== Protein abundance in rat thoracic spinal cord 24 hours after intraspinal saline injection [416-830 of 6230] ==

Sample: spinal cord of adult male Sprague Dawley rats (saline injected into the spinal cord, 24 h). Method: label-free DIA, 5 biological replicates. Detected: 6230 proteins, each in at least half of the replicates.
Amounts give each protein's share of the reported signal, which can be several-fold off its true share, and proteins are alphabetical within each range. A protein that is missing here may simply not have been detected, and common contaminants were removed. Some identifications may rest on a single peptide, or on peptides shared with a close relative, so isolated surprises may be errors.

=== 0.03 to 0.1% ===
Actr1a, Alpha-centractin [P85515]
Acyp2, Acylphosphatase-2 [P35745]
Add2, Beta-adducin [Q05764]
Ahnak, AHNAK nucleoprotein [A0A0G2JUA5]
Amer2, APC membrane recruitment protein 2 [A0A0G2JWK6]
Ampd2, AMP deaminase 2 [Q02356]
Ap2m1, AP-2 complex subunit mu [P84092]
Ap2s1, AP-2 complex subunit sigma [P62744]
Atp6v0d1, ATPase H+ transporting V0 subunit D1 [F7FFW7]
Auh, Methylglutaconyl-CoA hydratase, mitochondrial [F1LU71]
Bcat1, Branched-chain-amino-acid aminotransferase, cytosolic [P54690]
Cap1, Adenylyl cyclase-associated protein 1 [Q08163]
Cntnap1, Contactin-associated protein 1 [P97846]
Cops4, COP9 signalosome complex subunit 4 [Q68FS2]
Cox7a2, Cytochrome c oxidase subunit 7A2, mitochondrial [P35171]
Cryab, Alpha-crystallin B chain [P23928]
Csrp1, Cysteine and glycine-rich protein 1 [P47875]
Cyb5r3, NADH-cytochrome b5 reductase 3 [P20070]
Ddx1, ATP-dependent RNA helicase DDX1 [Q641Y8]
Dmd, Dystrophin [P11530]
Eif4a2, Eukaryotic initiation factor 4A-II [Q5RKI1]
Elavl1, ELAV-like protein 1 [B5DF91]
Erlin2, Erlin-2 [B5DEH2]
Esd, S-formylglutathione hydrolase [B0BNE5]
Fbxo21, F-box protein 21 [F1M5Q6]
Fscn1, Fascin [P85845]
Gak, Cyclin-G-associated kinase [P97874]
Hspa9, Stress-70 protein, mitochondrial [P48721]
Hspe1, 10 kDa heat shock protein, mitochondrial [P26772]
Iars2, isoleucine--tRNA ligase [A0A0G2K261]
Lamp1, Lysosome-associated membrane glycoprotein 1 [P14562]
Myl6, Myosin light polypeptide 6 [Q64119]
Napb, Beta-soluble NSF attachment protein [P85969]
Ndufa10, NADH dehydrogenase [ubiquinone] 1 alpha subcomplex subunit 10, mitochondrial [Q561S0]
Ndufs2, NADH dehydrogenase [ubiquinone] iron-sulfur protein 2, mitochondrial [Q641Y2]
Ndufv1, NADH dehydrogenase [ubiquinone] flavoprotein 1, mitochondrial [Q5XIH3]
Nipa1, NIPA magnesium transporter 1 [F1M5J3]
Nit2, Omega-amidase NIT2 [Q497B0]
Ogdh, 2-oxoglutarate dehydrogenase complex component E1 [Q5XI78]
Oxr1, Oxidation resistance protein 1 [Q4V8B0]
Pacsin1, Protein kinase C and casein kinase substrate in neurons protein 1 [Q9Z0W5]
Pcbp1, Poly(rC) binding protein 1 [A0A8I6AH91]
Pdha1l1, Pyruvate dehydrogenase E1 component subunit alpha [D4A5G8]
Plec, Plectin [P30427]
Prdx3, Thioredoxin-dependent peroxide reductase, mitochondrial [Q9Z0V6]
Psmc5, 26S proteasome regulatory subunit 8 [P62198]
Rtn4, Reticulon-4 [Q9JK11]
Septin2, Septin-2 [Q91Y81]
Septin5, Septin-5 [Q9JJM9]
Slc3a2, Amino acid transporter heavy chain SLC3A2 [Q794F9]
Slc6a5, Sodium- and chloride-dependent glycine transporter 2 [P58295]
Snap91, Clathrin coat assembly protein AP180 [Q05140]
Sucla2, Succinate--CoA ligase [F1LM47]
Sult4a1, Sulfotransferase 4A1 [P63047]
Tpm1, Tropomyosin alpha-1 chain [P04692]
Tpm3, Tropomyosin alpha-3 chain [Q63610]
Tufm, Elongation factor Tu, mitochondrial [P85834]
Ube2l3, Ube2l3 protein [D3Z8W5]
Uqcrb, Cytochrome b-c1 complex subunit 7 [B2RYS2]
Usp5, Ubiquitin carboxyl-terminal hydrolase [D3ZVQ0]
Vamp1, Vesicle-associated membrane protein 1 [Q63666]
Vcan, Versican core protein [Q9ERB4]
Vps13d, Vacuolar protein sorting 13 homolog D [A0A8I6GHP9]
Ywhab, 14-3-3 protein beta/alpha [P35213]
Ywhaq, 14-3-3 protein theta [P68255]

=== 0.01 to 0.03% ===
AABR07006688.2, Elongation factor 1 beta central acidic region eukaryote domain-containing protein [F7EM91]
AABR07055492.1, Nucleophosmin [A0A8I6A9J5]
Aak1, AP2-associated protein kinase 1 [P0C1X8]
Abtb3, Ankyrin repeat and BTB domain containing 3 [D4AC89]
Acad8, Acyl-CoA dehydrogenase family, member 8 [A0A8I5ZQL5]
Acadl, Long-chain specific acyl-CoA dehydrogenase, mitochondrial [P15650]
Acat1, Acetyl-CoA acetyltransferase, mitochondrial [P17764]
Acp1, Low molecular weight phosphotyrosine protein phosphatase [P41498]
Acp6, acid phosphatase [Q4FZU0]
Acsbg1, Long-chain-fatty-acid--CoA ligase ACSBG1 [Q924N5]
Acsl6, Long-chain-fatty-acid--CoA ligase 6 [P33124]
Acta2, Actin, aortic smooth muscle [P62738]
Actr1b, Actin related protein 1B [F7F067]
Actr2, Actin-related protein 2 [Q5M7U6]
Actr3, Actin-related protein 3 [Q4V7C7]
Acy1a, Aminoacylase-1A [Q6AYS7]
Acy3, N-acyl-aromatic-L-amino acid amidohydrolase (carboxylate-forming) [Q5M876]
Adam10, Disintegrin and metalloproteinase domain-containing protein 10 [Q10743]
Adam22, ADAM metallopeptidase domain 22 [A0A8I5Y6E8]
Adam23, ADAM metallopeptidase domain 23 [A0A8I6A4T9]
Adk, Adenosine kinase [Q64640]
Agk, Acylglycerol kinase, mitochondrial [D3Z9L0]
Agl, Glycogen debranching enzyme [D4AEH9]
Ago1, Argonaute RISC component 1 [A0A8I5ZP12]
Ahcy, Adenosylhomocysteinase [P10760]
Ahsa1, Activator of Hsp90 ATPase activity 1 [B0BN63]
Aimp1, Aminoacyl tRNA synthetase complex-interacting multifunctional protein 1 [A0A8I6A263]
Aldh5a1, Succinate-semialdehyde dehydrogenase, mitochondrial [P51650]
Aldh6a1, Methylmalonate-semialdehyde/malonate-semialdehyde dehydrogenase [acylating], mitochondrial [Q02253]
Aldh9a1, 4-trimethylaminobutyraldehyde dehydrogenase [Q9JLJ3]
Alg2, Alpha-1,3/1,6-mannosyltransferase ALG2 [G3V6U3]
Als2, Alsin [P0C5Y8]
Amph, Amphiphysin [O08838]
Ank1, Ankyrin 1 [A0A8I5ZJ94]
Anln, Anillin, actin binding protein [A0A8I6AE68]
Anxa3, Annexin A3 [P14669]
Ap1b1, AP-1 complex subunit beta-1 [P52303]
Ap2b1, AP-2 complex subunit beta [P62944]
Apeh, Acylamino-acid-releasing enzyme [P13676]
Apod, Apolipoprotein D [P23593]
Apoe, Apolipoprotein E [P02650]
Aqp1, Aquaporin-1 [P29975]
Arhgap23, Rho GTPase activating protein 23 [A0A8I6AA04]
Arl8b, ADP-ribosylation factor-like protein 8B [Q66HA6]
Armt1, Damage-control phosphatase ARMT1 [Q6AYT5]
Arpc4, Actin-related protein 2/3 complex subunit 4 [A0A8I5Y5E8]
Arpc5l, Actin-related protein 2/3 complex subunit 5-like protein [A1L108]
Arpin, Arpin [D4A1B2]
Asap1, Arf-GAP with SH3 domain, ANK repeat and PH domain-containing protein 1 [Q1AAU6]
Aspa, Aspartoacylase [Q9R1T5]
Asrgl1, Isoaspartyl peptidase/L-asparaginase [Q8VI04]
Atad3a, ATPase family AAA domain-containing protein 3A [Q3KRE0]
Atg2b, Autophagy related 2B [F1MAF8]
Atp2a2, Sarcoplasmic/endoplasmic reticulum calcium ATPase 2 [P11507]
Atp5f1e, ATP synthase F(1) complex subunit epsilon, mitochondrial [P29418]
Atp5mg, ATP synthase F(0) complex subunit g, mitochondrial [Q6PDU7]
Atp5mpl, ATP synthase subunit ATP5MPL, mitochondrial [D3Z9R8]
Atp6v0a1, V-type proton ATPase 116 kDa subunit a 1 [P25286]
Atp6v1c1, V-type proton ATPase subunit C 1 [Q5FVI6]
Atp6v1h, V-type proton ATPase subunit H [A0A8I5ZQ24]
Babam2, BRISC and BRCA1-A complex member 2 [Q6P7Q1]
Bag3, BAG cochaperone 3 [A6IA08]
Bag5, BAG family molecular chaperone regulator 5 [Q5QJC9]
Blmh, Bleomycin hydrolase [P70645]
Blvrb, Biliverdin reductase B [A0A8I6AHQ8]
Brsk1, Serine/threonine-protein kinase BRSK1 [B2DD29]
Bsg, Basigin [P26453]
C19h1orf198, Similar to human chromosome 1 open reading frame 198 [D3ZY47]
C1qb, Complement C1q subcomponent subunit B [P31721]
C1qbp, Complement component 1 Q subcomponent-binding protein, mitochondrial [O35796]
C3, Complement C3 [P01026]
Ca2, Carbonic anhydrase 2 [P27139]
Cadm3, Cell adhesion molecule 3 [Q1WIM3]
Cadm4, Cell adhesion molecule 4 [Q1WIM1]
Calr, Calreticulin [P18418]
Camk2b, Calcium/calmodulin-dependent protein kinase type II subunit beta [P08413]
Cand1, Cullin-associated NEDD8-dissociated protein 1 [P97536]
Capzb, F-actin-capping protein subunit beta [Q5XI32]
Car14, Carbonic anhydrase 14 [A0A8I6GAJ9]
Cask, Peripheral plasma membrane protein CASK [Q62915]
Cast, Calpastatin [P27321]
Cat, Catalase [P04762]
Cbr1, Carbonyl reductase [NADPH] 1 [P47727]
Ccar1, Cell division cycle and apoptosis regulator 1 [A0A8I6A183]
Cct2, T-complex protein 1 subunit beta [Q5XIM9]
Cct3, T-complex protein 1 subunit gamma [Q6P502]
Cct4, T-complex protein 1 subunit delta [Q7TPB1]
Cct6a, Chaperonin containing TCP1 subunit 6A [A0A8I6ADF8]
Cct7, T-complex protein 1 subunit eta [A0A8I6AR12]
Cct8, T-complex protein 1 subunit theta [D4ACB8]
Cdc37, Hsp90 co-chaperone Cdc37 [Q63692]
Cdkl5, Cyclin-dependent kinase-like 5 [A0A8I5ZVL4]
Cep170, Centrosomal protein 170 [D3ZET9]
Ckm, Creatine kinase M-type [P00564]
Clns1a, Methylosome subunit pICln [Q04753]
Clstn1, Calsyntenin-1 [Q6Q0N0]
Clta, Clathrin light chain A [P08081]
Cltb, Clathrin light chain B [P08082]
Cmpk1, UMP-CMP kinase [Q4KM73]
Cndp2, Cytosolic non-specific dipeptidase [Q6Q0N1]
Cnpy3, Protein canopy homolog 3 [G3V828]
Coa3, Cytochrome c oxidase assembly factor 3 [D3Z9I1]
Copg1, Coatomer subunit gamma-1 [Q4AEF8]
Cotl1, Coactosin-like protein [B0BNA5]
Cox7a2l, Cytochrome c oxidase subunit 7A2-like, mitochondrial [A0A8I6AAY1]
Cpne6, Copine 6 [D4ACG7]
Cul5, Cullin-5 [Q9JJ31]
Dctn2, Dynactin subunit 2 [Q6AYH5]
Dctn4, Dynactin subunit 4 [Q9QUR2]
Ddah1, N(G),N(G)-dimethylarginine dimethylaminohydrolase 1 [O08557]
Dhx36, ATP-dependent DNA/RNA helicase DHX36 [D4A2Z8]
Dip2a, Disco-interacting protein 2 homolog A [A0A0G2KB74]
Dip2c, Disco-interacting protein 2 homolog C [D3ZZB0]
Dnajb4, DnaJ heat shock protein family (Hsp40) member B4 [Q5XIP0]
Dnajc6, DnaJ heat shock protein family (Hsp40) member C6 [A0A8I6AMT9]
Dnm1l, Dynamin-1-like protein [O35303]
Dnm3, Dynamin-3 [Q08877]
Dynll2, Dynein light chain 2, cytoplasmic [Q78P75]
Edc4, Enhancer of mRNA-decapping protein 4 [Q3ZAV8]
Eef1b2, Eukaryotic translation elongation factor 1 beta 2 [A0A8I6AEG7]
Eef1d, Elongation factor 1-delta [Q68FR9]
Eef1g, Elongation factor 1-gamma [Q68FR6]
Eif2s1, Eukaryotic translation initiation factor 2 subunit 1 [P68101]
Eif4a1, RNA helicase [Q6P3V8]
Eif4g1, Eukaryotic translation initiation factor 4 gamma 1 [M0RD03]
Eif4g2, Eukaryotic translation initiation factor 4 gamma 2 [A0A8I6A1T4]
Eml4, EMAP like 4 [A0A0G2K2Z0]
Eno3, Beta-enolase [P15429]
ENSRNOG00000067007, UBC core domain-containing protein [A0A8I6A3Q1]
ENSRNOG00000069260, Cytosol aminopeptidase domain-containing protein [A0A8I6B0E2]
ENSRNOG00000069655, glyceraldehyde-3-phosphate dehydrogenase (phosphorylating) [A0A8I6AD02]
Epb41l2, Erythrocyte membrane protein band 4.1-like 2 [A0A0G2K162]
Epdr1, Mammalian ependymin-related protein 1 [Q5XII0]
Eps15l1, Epidermal growth factor receptor pathway substrate 15-like 1 [D3ZJR1]
Ermn, Ermin [Q5RJL0]
Erp29, Endoplasmic reticulum resident protein 29 [P52555]
Etfa, Electron transfer flavoprotein subunit alpha, mitochondrial [P13803]
Etfb, Electron transfer flavoprotein subunit beta [Q68FU3]
Evl, Ena/VASP-like protein [O08719]
Exoc2, Exocyst complex component 2 [O54921]
Fam120a, Family with sequence similarity 120 member A [D4AB03]
Fhit, Bis(5'-adenosyl)-triphosphatase [Q9JIX3]
Fmnl2, Formin-like 2 [A0A8I6AV50]
Fnbp1, Formin-binding protein 1 [Q8R511]
Folh1, Glutamate carboxypeptidase 2 [P70627]
Fth1, Ferritin heavy chain [P19132]
G3bp2, G3BP stress granule assembly factor 2 [F7F5P9]
G6pdx, Glucose-6-phosphate 1-dehydrogenase [P05370]
Ganab, Glucosidase II alpha subunit [D3ZAN3]
Gatm, Glycine amidinotransferase, mitochondrial [P50442]
Gda, Guanine deaminase [Q9WTT6]
Gja1, Gap junction alpha-1 protein [P08050]
Gmfb, Glia maturation factor beta [Q63228]
Gna13, Guanine nucleotide-binding protein subunit alpha-13 [Q6Q7Y5]
Gnaq, Guanine nucleotide-binding protein G(q) subunit alpha [P82471]
Gnl1, Guanine nucleotide-binding protein-like 1 [Q6MG06]
Gpx4, Phospholipid hydroperoxide glutathione peroxidase [P36970]
Grb2, Growth factor receptor-bound protein 2 [P62994]
H1-1, Histone H1.1 [D4A3K5]
H1f2, H1.2 linker histone, cluster member [A0A0G2K654]
Hadha, Trifunctional enzyme subunit alpha, mitochondrial [Q64428]
Hapln2, Hyaluronan and proteoglycan link protein 2 [Q9ESM2]
Hepacam, Hepatic and glial cell adhesion molecule [A0A8I6B3X3]
Hhatl, Hedgehog acyltransferase-like [D4A9P9]
Hibadh, 3-hydroxyisobutyrate dehydrogenase, mitochondrial [P29266]
Hint3, Adenosine 5'-monophosphoramidase HINT3 [Q8K3P7]
Hnrnpa3, Heterogeneous nuclear ribonucleoprotein A3 [Q6URK4]
Hnrnpc, Heterogeneous nuclear ribonucleoprotein C [G3V9R8]
Hnrnpk, Heterogeneous nuclear ribonucleoprotein K [P61980]
Hprt1, Hypoxanthine-guanine phosphoribosyltransferase [P27605]
Hsd17b10, 3-hydroxyacyl-CoA dehydrogenase type-2 [O70351]
Hsph1, Heat shock protein 105 kDa [Q66HA8]
Idh1, Isocitrate dehydrogenase [NADP] cytoplasmic [P41562]
Idh2, Isocitrate dehydrogenase [NADP], mitochondrial [P56574]
Idh3g, Isocitrate dehydrogenase [NAD] subunit gamma 1, mitochondrial [P41565]
Igsf8, Immunoglobulin superfamily, member 8 [A0A140TAA1]
Immt, MICOS complex subunit Mic60 [Q3KR86]
Impa1, Inositol monophosphatase 1 [P97697]
Inpp5j, Phosphatidylinositol 4,5-bisphosphate 5-phosphatase A [Q9JMC1]
Irgq, Immunity-related GTPase Q [A0A8I5ZUT2]
Itga6, Integrin subunit alpha 6 [G3V667]
Itgb8, Integrin beta [A0A0G2JVU1]
Itpr2, Inositol 1,4,5-trisphosphate-gated calcium channel ITPR2 [P29995]
Kcna1, Potassium voltage-gated channel subfamily A member 1 [P10499]
Kcnab2, Voltage-gated potassium channel subunit beta-2 [P62483]
Kif2a, Kinesin-like protein KIF2A [Q9WV63]
Kif5a, Kinesin heavy chain isoform 5A [Q6QLM7]
Kif5c, Kinesin heavy chain isoform 5C [P56536]
Kras, GTPase KRas [P08644]
Lancl1, Glutathione S-transferase LANCL1 [Q9QX69]
Lap3, Cytosol aminopeptidase [Q68FS4]
Lars1, leucine--tRNA ligase [Q5PPJ6]
Letm1, Mitochondrial proton/calcium exchanger protein [Q5XIN6]
Lrba, LPS responsive beige-like anchor protein [A0A0G2JYR4]
Lsamp, Limbic system-associated membrane protein [Q62813]
Lss, Lanosterol synthase [P48450]
Ltn1, E3 ubiquitin-protein ligase listerin [F1M9Q3]
Lxn, Latexin [Q64361]
Macf1, Microtubule-actin cross-linking factor 1 [D3ZHV2]
Map2, Microtubule-associated protein 2 [P15146]
Map4, Microtubule-associated protein 4 [Q5M7W5]
Mapre3, Microtubule-associated protein RP/EB family member 3 [Q5XIT1]
Mat2a, S-adenosylmethionine synthase isoform type-2 [P18298]
Mccc1, Methylcrotonoyl-CoA carboxylase subunit alpha, mitochondrial [Q5I0C3]
Me1, NADP-dependent malic enzyme [P13697]
Mecp2, Methyl-CpG-binding protein 2 [Q00566]
Mif, Macrophage migration inhibitory factor [P30904]
Mocs3, Adenylyltransferase and sulfurtransferase MOCS3 [D4A8L5]
Mpc1, Mitochondrial pyruvate carrier 1 [P63031]
Mpc2, Mitochondrial pyruvate carrier 2 [P38718]
Mrps22, Mitochondrial ribosomal protein S22 [Q0D2L2]
Mtch2, Mitochondrial carrier 2 [A0A8I6AK45]
Mtor, Serine/threonine-protein kinase mTOR [P42346]
Myg1, MYG1 exonuclease [Q641W2]
Myh10, Myosin-10 [Q9JLT0]
Myl12b, Myosin regulatory light chain 12B [P18666]
Myo1d, Unconventional myosin-Id [Q63357]
Naa15, N(alpha)-acetyltransferase 15, NatA auxiliary subunit [D3ZD89]
Naca, Nascent polypeptide associated complex subunit alpha [M0R9L0]
Nbea, Neurobeachin [A0A8I6AP41]
Ncam2, Neural cell adhesion molecule 2 [F1M8G9]
Ncl, Nucleolin [P13383]
Ndrg1, Protein NDRG1 [Q6JE36]
Ndufa12, NADH dehydrogenase [ubiquinone] 1 alpha subcomplex subunit 12 [F1LXA0]
Ndufa2, NADH dehydrogenase [ubiquinone] 1 alpha subcomplex subunit 2 [D3ZS58]
Ndufa3, NADH dehydrogenase [ubiquinone] 1 alpha subcomplex subunit 3 [A0A8I6AGS3]
Ndufa5, NADH dehydrogenase [ubiquinone] 1 alpha subcomplex subunit 5 [Q63362]
Ndufa6, NADH dehydrogenase [ubiquinone] 1 alpha subcomplex subunit 6 [D4A3V2]
Ndufa8, NADH dehydrogenase [ubiquinone] 1 alpha subcomplex subunit 8 [A0A0G2JVL6]
Ndufa9, NADH dehydrogenase [ubiquinone] 1 alpha subcomplex subunit 9, mitochondrial [Q5BK63]
Ndufab1, Acyl carrier protein [D3ZF13]
Ndufaf2, NADH:ubiquinone oxidoreductase complex assembly factor 2 [A0A0G2JZF6]
Ndufb10, NADH dehydrogenase [ubiquinone] 1 beta subcomplex subunit 10 [D4A0T0]
Ndufb11, NADH dehydrogenase [ubiquinone] 1 beta subcomplex subunit 11, mitochondrial [D4A7L4]
Ndufb3, NADH dehydrogenase [ubiquinone] 1 beta subcomplex subunit 3 [A0A8I5Y9A4]
Ndufb5, NADH dehydrogenase [ubiquinone] 1 beta subcomplex subunit 5, mitochondrial [D4A565]
Ndufc2, NADH dehydrogenase [ubiquinone] 1 subunit C2 [A6I691]
Ndufs6, NADH:ubiquinone oxidoreductase subunit S6 [M0RAX2]
Ndufs7, NADH dehydrogenase [ubiquinone] iron-sulfur protein 7, mitochondrial [A6K8N6]
Ndufs8, NADH dehydrogenase [ubiquinone] iron-sulfur protein 8, mitochondrial [F7FGW7]
Nipsnap1, Nipsnap homolog 1 [G3V728]
Npepps, Aminopeptidase [F1M9V7]
Nup155, Nuclear pore complex protein Nup155 [P37199]
Ola1, Obg-like ATPase 1 [A0JPJ7]
Otub1, Ubiquitin thioesterase OTUB1 [B2RYG6]
P4hb, Protein disulfide-isomerase [P04785]
Pafah1b1, Platelet-activating factor acetylhydrolase IB subunit alpha [P63004]
Pc, Pyruvate carboxylase, mitochondrial [P52873]
Pcbp2, Poly(rC) binding protein 2 [Q6AYU2]
Pccb, Propionyl-CoA carboxylase beta chain, mitochondrial [P07633]
Pck2, phosphoenolpyruvate carboxykinase (GTP) [A0A8I6AH39]
Pcsk1n, ProSAAS [Q9QXU9]
Pdia6, Protein disulfide-isomerase A6 [Q63081]
Pgd, 6-phosphogluconate dehydrogenase, decarboxylating [P85968]
Pgrmc1, Membrane-associated progesterone receptor component 1 [P70580]
Pin1, Peptidyl-prolyl cis-trans isomerase [F7EW79]
Pitpna, Phosphatidylinositol transfer protein alpha isoform [P16446]
Pllp, Plasmolipin [P47987]
Pls3, Plastin-3 [Q63598]
Pmp2, Myelin P2 protein [D3ZFG5]
Pnp, Purine nucleoside phosphorylase [P85973]
Poglut1, Protein O-glucosyltransferase 1 [G3V9D0]
Ppfibp1, PPFIA binding protein 1 [A0A8I6ANB2]
Prepl, Prolyl endopeptidase-like [Q5HZA6]
Prpf19, Pre-mRNA-processing factor 19 [Q9JMJ4]
Prx, Periaxin [Q63425]
Prxl2a, Peroxiredoxin-like 2A [Q6AXX6]
Psap, Prosaposin [P10960]
Psat1, Phosphoserine aminotransferase [A0A0G2K931]
Psma1, Proteasome subunit alpha type-1 [P18420]
Psma3, Proteasome subunit alpha type-3 [P18422]
Psmc2, 26S proteasome regulatory subunit 7 [Q63347]
Ptges3, Prostaglandin E synthase 3 [P83868]
Ptpa, Serine/threonine-protein phosphatase 2A activator [A0A8I5ZPZ9]
Ptprz1, Receptor-type tyrosine-protein phosphatase zeta [Q62656]
Pygm, Glycogen phosphorylase, muscle form [P09812]
Q6MG12, Uncharacterized protein C6orf136 homolog
Rab11b, Ras-related protein Rab-11B [O35509]
Rab14, Ras-related protein Rab-14 [P61107]
Rab2a, Ras-related protein Rab-2A [P05712]
Rab5a, Ras-related protein Rab-5A [M0RC99]
Rab5b, RAB5B, member RAS oncogene family [A1L1J8]
Rab6b, RAB6B, member RAS oncogene family [A0A0G2JT78]
Rab7a, Ras-related protein Rab-7a [P09527]
Rab8a, Ras-related protein Rab-8A [P35280]
Ran, GTP-binding nuclear protein Ran [P62828]
Rangap1, RAN GTPase activating protein 1 [A0A8I6AMS6]
Rap1gds1, Rap1 GTPase-GDP dissociation stimulator 1 [A0A0G2K1D2]
Rars1, Arginine--tRNA ligase, cytoplasmic [P40329]
Rasa1, Ras GTPase-activating protein 1 [P50904]
Rfk, riboflavin kinase [F7FDV5]
Rftn2, Raftlin family member 2 [A0A8I5XV77]
Rhob, Rho-related GTP-binding protein RhoB [P62747]
Rida, 2-iminobutanoate/2-iminopropanoate deaminase [P52759]
Rplp1, Large ribosomal subunit protein P1 [P19944]
Rplp2, Large ribosomal subunit protein P2 [P02401]
Rps3, Small ribosomal subunit protein uS3 [P62909]
Rpsa, Small ribosomal subunit protein uS2 [P38983]
Rrbp1, Ribosome binding protein 1 [F1M853]
Rtcb, RNA-splicing ligase RtcB homolog [Q6AYT3]
Rtn1, Reticulon-1 [Q64548]
Rufy3, Protein RUFY3 [Q5FVJ0]
S100a16, S100 calcium binding protein A16 [A6J6P2]
Sacs, Sacsin molecular chaperone [A0A8I6ATI0]
Scai, Protein SCAI [A0A8I6GB80]
Sdhb, Succinate dehydrogenase [ubiquinone] iron-sulfur subunit, mitochondrial [P21913]
Septin11, Septin-11 [B3GNI6]
Septin4, Septin-4 [A0A096MJN4]
Septin6, Septin [B5DFG5]
Septin9, Septin-9 [Q9QZR6]
Sgip1, SH3-containing GRB2-like protein 3-interacting protein 1 [P0DJJ3]
Sh3bgrl3, SH3 domain-binding glutamic acid-rich-like protein 3 [B2RZ27]
Skp1, S-phase kinase-associated protein 1 [Q6PEC4]
Slc12a2, Solute carrier family 12 member 2 [E9PTX9]
Slc1a3, Excitatory amino acid transporter 1 [P24942]
Slc25a1, Tricarboxylate transport protein, mitochondrial [P32089]
Slc25a11, Mitochondrial 2-oxoglutarate/malate carrier protein [P97700]
Slc2a1, Solute carrier family 2, facilitated glucose transporter member 1 [P11167]
Slc38a1, Sodium-coupled neutral amino acid symporter 1 [Q9JM15]
Slc6a9, Sodium- and chloride-dependent glycine transporter 1 [P28572]
Snd1, Staphylococcal nuclease domain-containing protein 1 [Q66X93]
Srcin1, SRC kinase signaling inhibitor 1 [Q9QXY2]
St13, Hsc70-interacting protein [P50503]
Stam, Signal transducing adaptor molecule [B5DF55]
Stoml2, Stomatin-like protein 2, mitochondrial [Q4FZT0]
Susd2, Sushi domain containing 2 [A0A0G2K0Q8]
Syngr1, Synaptogyrin-1 [Q62876]
Synm, Synemin [G3V9G5]
Taldo1, Transaldolase [Q9EQS0]
Tbc1d17, TBC1 domain family, member 17 [A6JAS9]
Tbca, Tubulin-specific chaperone A [Q6PEC1]
Tbce, Tubulin-specific chaperone E [Q5FVQ9]
Tcp1, T-complex protein 1 subunit alpha [P28480]
Tf, Serotransferrin [P12346]
Tnpo1, Transportin 1 [A0A8I6AG33]
Tpmt, Thiopurine S-methyltransferase [Q9Z0T0]
Tpt1, Translationally-controlled tumor protein [P63029]
Twf1, Twinfilin-1 [Q5RJR2]
Txnl1, Thioredoxin-like protein 1 [Q920J4]
Ugp2, UTP--glucose-1-phosphate uridylyltransferase [A0A0G2K542]
Umps, Uridine 5'-monophosphate synthase [F7FPV0]
Uqcr10, Complex III subunit 9 [B2RYX1]
Uqcrq, Cytochrome b-c1 complex subunit 8 [Q7TQ16]
Usp9x, ubiquitinyl hydrolase 1 [A0A0G2K2C7]
Vamp3, Vesicle-associated membrane protein 3 [P63025]
Vat1l, Vesicle amine transport 1-like [M0R3N4]
Vps52, Vacuolar protein sorting-associated protein 52 homolog [O55166]
Vwa8, von Willebrand factor A domain containing 8 [A0A0G2K3W1]
Xrcc5, X-ray repair cross-complementing protein 5 [G3V817]
Ythdc2, RNA helicase [A0A8I5ZKH1]